**Lpcat3 – Lysophospholipid acyltransferase 5, Mus musculus**

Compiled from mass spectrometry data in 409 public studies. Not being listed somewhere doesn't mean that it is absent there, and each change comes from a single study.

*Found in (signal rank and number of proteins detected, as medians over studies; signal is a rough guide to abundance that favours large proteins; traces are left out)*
- small intestine epithelium	rank 400 of 4200 (2 studies, 380 to 420)
- gonadal white adipocytes	rank 620 of 7600 (1 study)
- hepatoma cells	rank 830 of 8600 (1 study)
- subcutaneous adipose tissue	rank 850 of 8700 (1 study)
- visceral adipose tissue	rank 850 of 8700 (1 study)
- colon epithelium (Mus musculus with Citrobacter rodentium)	rank 770 of 6300 (1 study)
- small intestine	rank 770 of 6000 (2 studies, 620 to 920)
- γδT17 cells	rank 820 of 6100 (1 study)
- C2C12 myotubes	rank 790 of 4700 (2 studies, 540 to 1000)
- Hepa 1-6 cells	rank 940 of 6100 (2 studies, 490 to 1400)
- MIN6 cells	rank 1100 of 8300 (1 study)
- jejunum	rank 890 of 4500 (4 studies, 480 to 2700)
- intestine	rank 1200 of 7600 (3 studies, 680 to 1900)
- round spermatids	rank 1100 of 6100 (2 studies, 540 to 1700)
- kidney tubules	rank 1100 of 6100 (2 studies, 1100 to 1200)
- hepatocytes	rank 1000 of 4900 (4 studies, 760 to 1500)
- liver-recruited macrophages	rank 990 of 4600 (1 study)
- gonadal adipose tissue	rank 1200 of 6400 (1 study)
- microglia	rank 1200 of 6100 (8 studies, middle half 1000 to 1500)
- Neuro-2a cells	rank 1300 of 6900 (3 studies, 840 to 3800)
- tibialis anterior muscle	rank 840 of 3000 (1 study)
- brain endothelial cells	rank 1100 of 4900 (4 studies, 760 to 1300)
- subcutaneous white adipose tissue	rank 1300 of 6100 (3 studies, 1100 to 1500)
- intestinal epithelial cells	rank 1400 of 7300 (1 study)
- pancreatic islets	rank 1400 of 5900 (5 studies, 1100 to 3000)
- splenic red pulp macrophages	rank 1500 of 6400 (1 study)
- intestinal organoids	rank 1200 of 4600 (3 studies, 420 to 1400)
- bone marrow	rank 1600 of 7600 (2 studies, 1600 to 1700)
- cultured microglia	rank 1600 of 7000 (1 study)
- adipose tissue	rank 1500 of 6500 (1 study)
- back skin dermis	rank 830 of 1900 (1 study)
- B16 cells	rank 1400 of 5600 (1 study)
- forebrain	rank 1700 of 7600 (1 study)
- B16-F10 cells	rank 1700 of 7400 (1 study)
- C2C12 cells	rank 1700 of 7200 (1 study)
- IMG microglial cells	rank 1800 of 7700 (2 studies, 1700 to 1800)
- lymph node fibroblastic reticular cells	rank 1100 of 2800 (1 study)
- gastric epithelial cells	rank 1300 of 4400 (1 study)
- astrocytes	rank 1700 of 6800 (2 studies, 1100 to 2300)
- spinal cord macrophages	rank 1900 of 8400 (1 study)
- liver	rank 1500 of 5200 (70 studies, middle half 1200 to 2000)
- glomeruli	rank 2100 of 9700 (1 study)
- hippocampal neurons	rank 1800 of 7300 (2 studies, 1700 to 2000)
- AML12 cells	rank 1600 of 5800 (2 studies, 1200 to 2000)
- alveolar macrophages	rank 1400 of 4000 (1 study)
- stomach	rank 1900 of 7700 (3 studies, 1600 to 2100)
- epididymal white adipose tissue	rank 1600 of 5500 (4 studies, 1100 to 2800)
- pancreas	rank 1800 of 7000 (3 studies, 1400 to 2900)
- peritoneal macrophages	rank 1800 of 6800 (1 study)
- thymus	rank 1900 of 7800 (3 studies, 1400 to 2400)
- colon epithelial cells	rank 1700 of 5800 (4 studies, 1200 to 2800)
- oocytes	rank 1500 of 4800 (2 studies, 840 to 2300)
- lung	rank 1800 of 6500 (12 studies, middle half 1500 to 2200)
- brown adipose tissue	rank 1600 of 4700 (7 studies, 1100 to 2000)
- Paneth cells	rank 1600 of 4600 (1 study)
- liver sinusoidal endothelial cells	rank 1900 of 6500 (1 study)
- pancreatic cancer cells	rank 2000 of 7100 (1 study)
- ileum	rank 1900 of 6100 (1 study)
- kidney glomerulus	rank 2200 of 8800 (1 study)
- mast cells	rank 1900 of 6600 (1 study)
- right ventricle	rank 1700 of 4800 (2 studies, 1200 to 2100)
- bone marrow-derived dendritic cells	rank 1300 of 2900 (2 studies, 1000 to 1600)
- Paneth cells (Mus musculus with Salmonella enterica)	rank 1600 of 4600 (1 study)
- large intestine	rank 2100 of 7300 (1 study)
- paw skin	rank 2000 of 6900 (2 studies, 1900 to 2100)
- ovary	rank 2000 of 6900 (2 studies, 1700 to 2300)
- kidney	rank 1900 of 5700 (21 studies, middle half 1400 to 2100)
- lung fibroblasts	rank 2100 of 7100 (1 study)
- ear dermis	rank 1100 of 2000 (1 study)
- granulosa cells	rank 1500 of 3200 (1 study)
- spleen	rank 2200 of 7500 (9 studies, middle half 1800 to 2500)
- blood myeloid cells	rank 2000 of 6000 (1 study)
- bEnd.3 cells	rank 1900 of 5300 (2 studies, 1300 to 2500)
- glomerulus	rank 1700 of 4200 (3 studies, 960 to 2800)
- superior mesenteric artery	rank 1300 of 2400 (1 study)
- preosteoclasts	rank 2000 of 5600 (1 study)
- testis	rank 1900 of 5200 (9 studies, middle half 1000 to 2800)
- embryonic fibroblasts	rank 2200 of 6700 (13 studies, middle half 1600 to 3700)
- gastrocnemius muscle	rank 1800 of 4100 (3 studies, 1500 to 2500)
- calvarial osteoblasts	rank 1900 of 4800 (1 study)
- lineage-negative bone marrow cells	rank 1800 of 4000 (1 study)
- quadriceps muscle	rank 1800 of 4200 (2 studies, 1300 to 2300)
- colon	rank 2100 of 5700 (6 studies, 1400 to 3600)
- tenocytes	rank 2200 of 6200 (1 study)
- cortical GFP-negative cells	rank 1800 of 3900 (2 studies, 1400 to 2200)
- cardiomyocytes	rank 2200 of 5800 (2 studies, 1400 to 3000)
- lymph node T cells	rank 2400 of 7000 (1 study)
- bone marrow-derived macrophages	rank 2300 of 6300 (5 studies, 900 to 5000)
- alveolar type 2 cells	rank 1800 of 3700 (1 study)
- proximal colon	rank 2300 of 5900 (1 study)
- skeletal muscle	rank 1800 of 3600 (9 studies, middle half 1100 to 2100)
- blood basophils	rank 1800 of 3700 (1 study)
- soleus muscle	rank 2100 of 4900 (4 studies, 1600 to 2600)
- pancreatic cancer organoids	rank 2200 of 5100 (1 study)
- mini-oocytes	rank 2400 of 6000 (1 study)
- macrophages	rank 2300 of 5500 (2 studies, 1400 to 3200)
- cytotoxic T cells	rank 2600 of 6600 (5 studies, 2100 to 3900)
- prostate	rank 1800 of 3100 (2 studies, 1700 to 1800)
- kidney (Mus musculus with Mouse kidney parvovirus)	rank 1500 of 2100 (1 study)
- left ventricle	rank 2200 of 4800 (3 studies, 1200 to 3200)
- bone marrow-derived dendritic cells (Mus musculus with Murine coronavirus)	rank 1600 of 2600 (1 study)
- 3T3-L1 adipocytes	rank 1800 of 3000 (1 study)
- hematopoietic progenitor cells	rank 2600 of 6600 (1 study)
- dorsal root ganglion	rank 2900 of 7900 (3 studies, 2400 to 3400)
- sperm	rank 2100 of 4200 (3 studies, 1400 to 2600)
- skin fibroblasts	rank 2400 of 5400 (1 study)
- submandibular gland	rank 2000 of 3900 (1 study)
- distal colon	rank 2500 of 6000 (1 study)
- MutuDC cells	rank 2600 of 6400 (1 study)
- peritoneal mast cells	rank 2200 of 4700 (1 study)
- CD4+ T cells	rank 2800 of 7200 (4 studies, 2500 to 3100)
- T cells	rank 2600 of 6100 (3 studies, 2200 to 3100)
- podocytes	rank 2500 of 5500 (2 studies, 2000 to 2900)
- reticulocytes	rank 1700 of 2700 (1 study)
- Th17 cells	rank 2300 of 4600 (2 studies, 2000 to 2500)
- spinal cord neural stem cells	rank 2500 of 5400 (1 study)
- cortex	rank 2700 of 6700 (1 study)
- nucleus pulposus	rank 2200 of 4300 (1 study)
- cortical thymic epithelial cells	rank 1800 of 2900 (1 study)
- naive CD8+ T cells	rank 2300 of 4700 (2 studies, 2200 to 2500)
- GT1-7 cells	rank 2200 of 4200 (1 study)
- thoracic aorta	rank 3000 of 7900 (1 study)
- natural killer cells	rank 2300 of 4600 (2 studies, 1600 to 3000)
- embryonic stem cells	rank 2600 of 5600 (15 studies, middle half 2300 to 3400)
- mesangial cells	rank 2000 of 3500 (1 study)
- glomerular endothelial cells	rank 2200 of 4000 (1 study)
- cardiac outflow tract	rank 2800 of 6200 (1 study)
- heart	rank 2400 of 4700 (15 studies, middle half 2100 to 2600)
- sciatic nerve	rank 2900 of 6700 (4 studies, 2500 to 3900)
- muscle stem cells	rank 2700 of 5900 (2 studies, 2000 to 3400)
- lung adenocarcinoma cells	rank 2600 of 5500 (1 study)
- fibroblasts	rank 2800 of 6400 (2 studies, 2700 to 3000)
- RAW264.7 cells	rank 2600 of 5100 (2 studies, 2400 to 2700)
- CD8+ T cells	rank 2900 of 6800 (10 studies, middle half 2000 to 3100)
- bone marrow neutrophils	rank 2300 of 4000 (3 studies, 1700 to 2600)
- pluripotent stem cells	rank 3000 of 7000 (1 study)
- LLC cells	rank 2700 of 5500 (1 study)
- MEF cells	rank 2600 of 5100 (1 study)
- calvaria	rank 2500 of 4600 (1 study)
- KPK cells	rank 2200 of 3700 (1 study)
- circle of Willis	rank 2300 of 4000 (1 study)
- spleen B cells	rank 2900 of 5900 (2 studies, 2700 to 3100)
- KP-1 cells	rank 2300 of 3600 (1 study)
- gastruloids	rank 2700 of 5000 (1 study)
- spinal cord stem cell cultures	rank 2700 of 4900 (1 study)
- Hoxb8 progenitor cells	rank 2700 of 4800 (1 study)
- cortical neurons	rank 3100 of 6500 (2 studies, 2300 to 3900)
- BMA3.1A7 cells	rank 2900 of 5500 (1 study)
- Y1 cells	rank 2300 of 3400 (1 study)
- ML-1 cells	rank 3300 of 7000 (1 study)
- spermatocytes	rank 3300 of 7000 (1 study)
- mixed forebrain culture	rank 2300 of 3300 (1 study)
- heart left ventricle	rank 2900 of 5100 (2 studies, 2200 to 3600)
- NIH-3T3 cells	rank 3200 of 6200 (4 studies, 1500 to 3900)
- activated B cells	rank 3600 of 7800 (2 studies, 3300 to 3800)
- muscle	rank 2400 of 3500 (1 study)
- reprogrammed hepatocytes	rank 2500 of 3800 (1 study)
- embryo	rank 3000 of 5400 (2 studies)
- BV-2 cells	rank 3500 of 7100 (2 studies, 3300 to 3700)
- lung neutrophils	rank 2700 of 4200 (1 study)
- pericytes	rank 2900 of 5000 (1 study)
- T-cell blasts	rank 2700 of 4100 (1 study)
- immortalized macrophages	rank 3000 of 4900 (1 study)
- MH22a cells	rank 3400 of 6300 (1 study)
- B cells	rank 3000 of 4700 (2 studies, 1800 to 4100)
- peritoneal exudate cells	rank 3000 of 4700 (1 study)
- sublingual gland	rank 2700 of 3900 (1 study)
- Th2 cells	rank 3600 of 7200 (2 studies, 3000 to 4300)
- brain	rank 3600 of 6700 (7 studies, 2500 to 6500)
- cortical cultures (Mus musculus with Human alphaherpesvirus 1)	rank 2800 of 4100 (1 study)
- J774A.1 cells	rank 3400 of 5900 (1 study)
- cerebellum	rank 3600 of 6900 (3 studies, 3500 to 4000)
- hippocampus	rank 3700 of 7300 (5 studies, 2400 to 4600)
- N9 microglia	rank 3600 of 6300 (1 study)
- retina	rank 3900 of 7700 (1 study)
- activated CD4+ T cells	rank 3000 of 4400 (1 study)
- diaphragm	rank 3600 of 6100 (1 study)
- spermatogonia	rank 4000 of 7300 (1 study)
- pancreatic epithelial cells	rank 3400 of 5400 (1 study)
- Ba/F3 cells	rank 3600 of 5700 (1 study)
- hypothalamus	rank 4000 of 7100 (2 studies, 3300 to 4800)
- immortalized bone marrow-derived macrophages	rank 3800 of 6300 (1 study)
- LM3 cells	rank 3700 of 5800 (1 study)
- blood progenitor cells	rank 4500 of 8300 (1 study)
- mammary xenograft tumor (Homo sapiens with Mus musculus)	rank 4500 of 8100 (1 study)
- lung tumor	rank 3800 of 5500 (1 study)
- primary neurons	rank 4800 of 9200 (1 study)
- cerebral cortex	rank 4300 of 7200 (3 studies, 3300 to 5300)
- cancer-associated fibroblasts	rank 3800 of 5500 (1 study)
- cortical astrocytes	rank 4400 of 6500 (1 study)
- NSC-34 cells	rank 4400 of 6300 (1 study)
- somites	rank 5000 of 7500 (1 study)
- anterior presomitic mesoderm	rank 5100 of 7500 (1 study)
- thalamus	rank 5500 of 8800 (1 study)
- striatum	rank 5400 of 8300 (2 studies, 5100 to 5700)

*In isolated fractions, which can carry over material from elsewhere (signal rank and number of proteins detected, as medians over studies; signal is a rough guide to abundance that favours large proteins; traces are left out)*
- testis, extracellular vesicles	rank 120 of 500 (1 study)
- intestine, integral membranes	rank 340 of 1900 (1 study)
- bone marrow, membranes	rank 810 of 8500 (1 study)
- liver, mitochondria	rank 520 of 2700 (1 study)
- intestinal organoids, mitochondria	rank 570 of 2700 (1 study)
- brown adipocytes, mitochondria	rank 650 of 3200 (1 study)
- mesothelial cells, membranes	rank 960 of 6000 (1 study)
- small intestinal epithelial cells, membranes	rank 1000 of 6400 (1 study)
- gonadal white adipocytes, culture medium	rank 1200 of 6900 (1 study)
- lung, extracellular vesicles	rank 740 of 2600 (1 study)
- brain microvessels, microvascular fragments	rank 1400 of 9100 (1 study)
- liver, cytoplasm	rank 1300 of 6600 (1 study)
- C2C12 cells, cytoplasm	rank 1500 of 6900 (1 study)

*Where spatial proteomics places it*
- endoplasmic reticulum	cortical neurons, primary neurons
- endoplasmic reticulum and golgi apparatus	E14TG2a cells

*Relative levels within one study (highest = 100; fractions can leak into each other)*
- kidney 100, lung 62, thymus 33, spleen 28
- microglia 100, cultured microglia 96, BV-2 cells 18
- kidney 100, liver 100, brain 35
- small intestine 100, gonadal adipose tissue 89, subcutaneous white adipose tissue 76, lung 66, down to brain 16
- paw skin 100, dorsal root ganglion 65, sciatic nerve 40, dorsal spinal cord 29
- fractions of neural stem cells: whole 100, nucleus 79, cytosol 26
- fractions of 4T1 cells: 2800 g pellet 100, motile vesicles 68, blebbisomes 47, large extracellular vesicles 24, down to small extracellular vesicles 3

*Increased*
- obese vs lean mice, ultracentrifugation-isolated AdEVs — adipocyte-derived extracellular vesicles from epididymal white adipose tissue of male C57BL/6J mice, isolated by ultracentrifugation — 3.4× (n=4)
- LPS + IL-4 stimulation vs naive — primary B cells from mouse lymph nodes, activated in culture — 2.4× (n=3)
- anti-IgM + anti-CD40 + IL-4 (40 h) vs naive — B cells purified from lymph nodes of adult C57BL/6 mice — 1.7× (n=3)
- lysolecithin lesion at 7 dpi vs no injection — corpus callosum of mice — 2× (n=4)
- lysolecithin lesion at 14 dpi vs no injection — corpus callosum of mice — 2.1× (n=5)
- CYLD-deficient vs wild-type, day 3 of reprogramming — mouse embryonic fibroblasts and early iPSC colonies during reprogramming with Yamanaka factors — 3.3× (n=3)
- 2i + LIF medium vs serum + LIF medium — 46C mouse embryonic stem cells — 1.6× (n=2)
- cardiac-specific Cox10 knockout vs wild type — heart of young mice — 1.3× (n=5)
- differentiated enterocyte-like state (Wnt inhibition with IWP-2) vs crypt-like state (Wnt stimulation with CHIR99021) — mini-gut organoids grown from mouse Lgr5+ intestinal stem cells in Matrigel — 2.2× (n=3)
- differentiated (Wnt inhibition, IWP-2) vs crypt-like (Wnt stimulation, CHIR99021) — mini-gut organoids grown in Matrigel from mouse Lgr5+ intestinal stem cells — 2.2× (n=3)
- high-fat diet, L-NAME and chronic hypoxia vs standard chow diet — left ventricle of adult mice — 1.8× (n=5)
- lanifibranor (30 mg/kg, 21 days) vs vehicle — liver of female Lal-/- (lysosomal acid lipase-deficient) mice — 2.3× (n=4)
- hepatocyte-specific Atg7 knockout vs control — cytoplasmic fraction of livers from 3-month-old C57BL/6 mice — 2.2×
- hepatocyte Atg7 knockout with p62 S351A vs control — cytoplasmic fraction of livers from 3-month-old C57BL/6 mice — 1.8×
- hepatocyte Atg7 knockout with p62 T352A vs control — cytoplasmic fraction of livers from 3-month-old C57BL/6 mice — 1.7×
- IgE, IL-4 and IL-33 vs untreated — cultured primary mouse mast cells — 1.6× (n=4)
- cycloheximide vs control — mouse NIH/3T3 fibroblasts — 1.8× (n=4)
- beta-cell Atg7 knockout vs littermate control — islets of Langerhans from young adult mice — 1.5× (n=3)
- ERK inhibitor (24 h) vs DMSO — primary myoblasts isolated from mouse gastrocnemius muscle and expanded in culture — 1.9× (n=3)
- zygotene vs leptotene spermatocytes — sorted male germ cells from mouse testis — 2.1× (n=3)
- high-fat diet vs control diet — subcutaneous white adipose tissue of adult male C57BL/6 mice — 1.7× (n=6)
- cold (5 °C) vs thermoneutral (30 °C), 3 weeks — subcutaneous white adipose tissue of male C57BL/6J mice — 1.8× (n=5)

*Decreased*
- Lactobacillus reuteri lysate vs untreated, day 8 of differentiation — 3T3-L1 adipocytes differentiated in culture — 1.9× (n=4)
- Ant2 knockout vs wild type — CD8 T cells from spleen of mice — quantified only in Wild type (n=5)
- day 3 vs day 0 of reprogramming, CYLD-deficient — mouse embryonic fibroblasts and early iPSC colonies during reprogramming with Yamanaka factors — 1.8× (n=3)
- 24 h of epiblast-like cell induction vs untreated — mouse embryonic stem cells (E14TG2a) differentiated towards epiblast-like cells — 1.9× (n=4)
- 48 h of epiblast-like cell induction vs untreated — mouse embryonic stem cells (E14TG2a) differentiated towards epiblast-like cells — 2.6× (n=4)
- 72 h of epiblast-like cell induction vs untreated — mouse embryonic stem cells (E14TG2a) differentiated towards epiblast-like cells — 1.9× (n=4)
- serum/LIF steady state vs 2iL ground state — mouse E14Tg2a embryonic stem cells — 2.7× (n=3)
- epiblast-like stem cells (72 h) vs 2iL ground state — mouse E14Tg2a embryonic stem cells — 1.7× (n=3)
- 2iL to serum/LIF for 1 day vs 2iL — mouse E14Tg2a embryonic stem cells — 1.6× (n=3)
- 2iL to serum/LIF for 3 days vs 2iL — mouse E14Tg2a embryonic stem cells — 2.6× (n=3)
- LPS (6 h) vs untreated, in MARCKS knockout cells — immortalized mouse macrophages with CRISPR MARCKS knockout — 1.8× (n=3)
- LPS (24 h) vs untreated, in MARCKS knockout cells — immortalized mouse macrophages with CRISPR MARCKS knockout — 1.8× (n=3)
- unilateral ureteral obstruction vs sham operation — kidney of adult mice — 1.7× (n=5)
- SEKI melanoma xenograft cachexia vs tumour-free controls, females — liver of BALB/c nude mice — 1.3× (n=2)
- hepatocyte Tsc1 knockout with RagA GTP vs wild type — livers of adult female mice after 24 h fasting — 1.6× (n=4)
- long-acting glucagon analogue vs vehicle, chow diet — liver of mice — 1.5× (n=4)
- tirapazamine-resistant subline (kept in 5 µM tirapazamine) vs parental line — mouse MH22a hepatoma cells — 1.6× (n=3)
- APP NL-G-F knock-in vs wild type, 12 months old — CD11b-positive microglia isolated from cerebrum of mice — 1.7× (n=3)
- 24 h activation with anti-CD3/CD28 vs resting, young mice — naive CD4+ T cells purified from spleens of mice — 2.5× (n=3)
- smooth muscle-specific LRP1 knockout vs wild type — superior mesenteric artery of 14-week-old mice — quantified only in wild type (n=4)

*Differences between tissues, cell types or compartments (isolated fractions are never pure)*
- MoVes vs small EVs — extracellular vesicles from mouse 4T1 breast cancer cells — 23× higher (n=3)
- MoVes vs large EVs — extracellular vesicles from mouse 4T1 breast cancer cells — 2.4× higher (n=3)
- brain capillary fraction vs whole brain lysate — Mus musculus — 6.7× higher (n=4)
- isolated brain endothelial cells vs full brain tissue — Mus musculus — 38× higher (n=4)
- GFP-positive interneurons vs GFP-negative cells, both from sham mice — Mus musculus — 1.7× lower (n=6)
- GFP-positive interneurons vs GFP-negative cells, both sham — Mus musculus — 4× lower (n=6)
- dorsal spinal cord vs dorsal root ganglia — Mus musculus — 2.2× lower (n=6)
- villi vs crypts, both pair-fed — Mus musculus — 3.1× higher (n=7)
- kidney vs brain — Mus musculus — 1.3× higher (n=2)
- kidney vs brain — Mus musculus — 2.8× higher (n=2)
- lobule layer 8 vs lobule layer 1 — hepatocytes sorted by CD73 and E-cadherin from mouse liver — 1.7× lower (n=5)
- liver vs brain — Mus musculus — 1.4× higher (n=2)
- liver vs brain — Mus musculus — 2.8× higher (n=2)
- lung vs kidney — Mus musculus — 1.7× lower (n=3)
- sorted mast cells vs total peritoneal exudate cells — Mus musculus — 2× higher (n=6)
- epithelial cell-enriched fraction vs whole jejunum tissue — Mus musculus — 1.8× higher (n=9)
- exosomes vs parental cell lysate — Mus musculus T-cell blasts — 3.7× higher (n=3)